**Pseudomonas aeruginosa fleQ (Transcriptional regulator FleQ)**

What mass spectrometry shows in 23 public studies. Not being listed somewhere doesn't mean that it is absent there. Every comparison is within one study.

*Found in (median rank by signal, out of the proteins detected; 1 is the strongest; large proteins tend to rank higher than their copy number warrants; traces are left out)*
- cultured cells (Pseudomonas aeruginosa with Pseudomonas phage WCHPA-P1) — #350 of 3400 (1 study)
- cultured cells — #380 of 2700 (17 studies, middle half 260 to 550)
- cultured cells (Pseudomonas aeruginosa with Pseudomonas phage phiKZ) — #720 of 3000 (2 studies, 330 to 1100)
- intracellular in epithelial cells (Pseudomonas aeruginosa with Homo sapiens) — #950 of 4200 (1 study)

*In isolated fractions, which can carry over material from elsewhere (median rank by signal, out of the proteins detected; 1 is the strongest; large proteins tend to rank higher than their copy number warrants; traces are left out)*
- cultured cells, polyphosphate granule-enriched pellet — #84 of 720 (1 study)
- cultured cells, membranes — #640 of 3600 (1 study)
- cultured cells, extracellular vesicles — #510 of 1800 (1 study)
- cultured cells, soluble fraction — #600 of 2200 (1 study)

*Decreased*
- Pseudomonas aeruginosa UCBPP-PA14 cells in MOPS minimal medium; nutrient-replete growth vs 48 h nitrogen starvation: 1.6-fold (n=4)
- Pseudomonas aeruginosa PAO1 cells; 10 µM D3 vs DMSO: 1.6-fold (n=4)

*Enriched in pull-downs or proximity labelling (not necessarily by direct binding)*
- probe-labelled, biotin-enriched proteins from Pseudomonas aeruginosa PAO1 cells; heme probe IW39 vs DMSO, cells grown in minimal medium: 2.3-fold (n=4)